Title: Arabidopsis thaliana NRPC2 DNA-directed RNA polymerase III subunit 2

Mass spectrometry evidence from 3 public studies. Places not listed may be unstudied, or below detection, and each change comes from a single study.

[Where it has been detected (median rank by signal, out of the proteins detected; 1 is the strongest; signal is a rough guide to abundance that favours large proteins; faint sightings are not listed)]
seed  no. 5200 of 7800 (1 study)

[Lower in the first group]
seeds of Arabidopsis thaliana accession Cvi-0 vs seeds of Arabidopsis thaliana accession Col-0; Cvi-0 vs Col-0, imbibed seeds, monosomal fraction: 2.3× (n=3)

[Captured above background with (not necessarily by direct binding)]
GFP-trap pull-downs from nuclei of Arabidopsis thaliana shoot tissue; CHR4 pull-down vs YFP alone: 4× (n=3)